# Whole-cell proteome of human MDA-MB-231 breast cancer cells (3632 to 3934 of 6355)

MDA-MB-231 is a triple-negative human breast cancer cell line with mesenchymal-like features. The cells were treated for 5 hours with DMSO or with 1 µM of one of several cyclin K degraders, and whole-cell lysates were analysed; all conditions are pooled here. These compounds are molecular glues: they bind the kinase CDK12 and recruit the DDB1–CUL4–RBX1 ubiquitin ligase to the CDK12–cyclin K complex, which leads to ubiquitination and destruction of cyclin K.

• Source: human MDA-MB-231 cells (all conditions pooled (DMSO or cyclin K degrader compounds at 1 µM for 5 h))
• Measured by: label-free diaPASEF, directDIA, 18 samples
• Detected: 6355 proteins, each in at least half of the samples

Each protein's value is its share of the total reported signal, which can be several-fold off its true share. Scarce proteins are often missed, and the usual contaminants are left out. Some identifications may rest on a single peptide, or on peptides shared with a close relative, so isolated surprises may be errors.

symbol	abundance (ppm)
STAT2	35
UBR5	35
HERC2	35
PUDP	35
FOXK2	35
CCDC25	35
PDE6D	35
TAB1	35
RAD54B	35
ERGIC2	35
VPS53	35
CARMIL1	35
MNAT1	35
SLC35E1	35
AGPAT5	35
CEBPB	35
MELK	35
ERCC2	35
MADD	35
RCL1	34
PEA15	34
PPCS	34
WDR33	34
LMAN2L	34
MVD	34
CLASP1	34
MALT1	34
NFS1	34
NEU1	34
NRF1	34
MRPL39	34
PITHD1	34
CELF2	34
RPAIN	34
RBM7	34
EMC10	34
MRPL23	34
CCDC9B	34
AFDN	34
CNOT6L	34
ITGAV	34
BRI3BP	34
SNX18	34
P3H2	34
ZFYVE1	34
MRPS31	34
ATXN3	34
ELP4	34
CKLF	34
USP8	34
GUK1	34
RAB5IF	34
DNAJC10	34
IDS	34
SF3B5	34
SUGP1	34
ZNF292	34
LAMA5	34
RIPOR1	34
SLC38A1	34
ELOF1	34
CRYZL1	34
INTS9	34
RPE	34
ATG4B	34
MASTL	34
TRMT1	34
PSMB10	34
HNMT	34
CDC23	34
TBC1D5	34
EPG5	34
LRWD1	34
ITPRID2	34
ATG5	34
DNAJC11	34
NDUFB1	33
PTEN	33
ZNFX1	33
SNX16	33
CDC40	33
RAP2C	33
NFYB	33
CALCOCO2	33
TYSND1	33
DVL2	33
CAMK1	33
CETN2	33
GMPPA	33
BCL10	33
DNAJC2	33
KAT7	33
VPS26C	33
HSF1	33
PBRM1	33
CEP41	33
NFX1	33
MND1	33
DDX55	33
HDAC8	33
REXO4	33
SLBP	33
TP53BP2	33
UBE2L6	33
RPRD2	33
C1GALT1	33
NFYC	33
ORMDL3	33
METTL14	33
MRPL24	33
ARHGAP12	33
LLGL1	33
NFATC2IP	33
TBCEL	33
PLBD2	33
CCDC134	33
POMP	33
EGLN1	33
STAT5B	33
RCOR3	33
MED27	33
NADSYN1	33
FHIP2A	33
UQCR10	33
ECD	33
MRPL4	32
ERCC3	32
NDUFB8	32
CHTOP	32
RLIG1	32
DNAJC5	32
ATE1	32
POGLUT1	32
ERLEC1	32
NUDT16	32
OSBPL2	32
THG1L	32
VAMP2	32
GIT2	32
URI1	32
ERAL1	32
PON2	32
MRPL3	32
TTC12	32
OSBPL10	32
STAMBPL1	32
MTMR14	32
C17orf75	32
MED17	32
PDCD2L	32
MRPS2	32
EXOC8	32
PGGT1B	32
SULT1A3	32
BRD3	32
TTF2	32
MPHOSPH6	32
PACS1	32
TNIP1	32
KIF23	32
CASK	32
FADD	32
GGH	32
OAS2	32
GINS2	32
RXRB	32
NOP9	32
GOLGA5	32
PPIE	32
CTNNAL1	32
TSC22D4	32
TRIM47	32
PHF23	32
TDP2	32
RBM34	32
CAMK1D	32
HLA-E	32
MAP7D3	32
RABAC1	32
ELOVL5	32
LDLR	32
CFAP20	32
SAMD4A	32
GAK	32
PTER	32
DTNBP1	32
TMEM237	32
RABGAP1L	31
SEC14L2	31
TMEM11	31
SYNPO	31
PLPP3	31
UBAC1	31
PSMC3IP	31
VPS26B	31
GPN1	31
RAB27A	31
MOB2	31
ZC3H7B	31
CEP290	31
PPHLN1	31
FAM111A	31
ZFAND2B	31
TNFAIP2	31
THOC5	31
NOL7	31
DEGS1	31
RAB11FIP5	31
BCL2L13	31
PRIM1	31
VAV2	31
APPL2	31
MRPL41	31
UPF2	31
AAGAB	31
SLC2A3	31
YES1	31
PYGO2	31
GPALPP1	31
CTU2	31
THOC6	31
ATP13A1	31
NMNAT1	31
POLA1	31
HLA-DPB1	31
PRXL2A	31
EHBP1	31
EMC7	31
NEK6	31
RSBN1L	31
FADS2	31
PRRC2B	31
DAGLB	31
PPP1R11	31
SFSWAP	31
UBR1	31
PUS1	31
METTL13	31
HPS3	31
ELOVL1	31
PDRG1	31
RIOX1	31
SGPL1	31
GPATCH11	31
MMTAG2	31
DNTTIP1	31
MED20	31
CDS2	31
WDR54	31
MOV10	31
NOC3L	31
SLC39A7	31
BOD1L1	31
MAP4K5	31
PPIP5K2	31
DSCC1	31
CNOT10	31
DHRS7B	31
ADO	30
CLIC6	30
MRPS11	30
CRIM1	30
ELP3	30
MRPS34	30
UTP23	30
HTRA2	30
PRAG1	30
VMP1	30
FBXO22	30
FPGS	30
IMP4	30
HMCES	30
SRGAP1	30
PKP2	30
FAM111B	30
TAPBP	30
UEVLD	30
ARAF	30
RIN1	30
MTPAP	30
ERI3	30
CDYL	30
SPINT2	30
CKAP2	30
DENND10	30
MID1	30
MGME1	30
WIPF2	30
LRCH3	30
IMP3	30
MRPS17	30
KIF21A	30
GNL3L	30
ANAPC16	30
KIAA1671	30
GUSB	30
NAA20	30
ATP6AP2	30
TMEM184C	30
MAN2B1	30
TTC4	30
CEP104	30
CCDC88A	30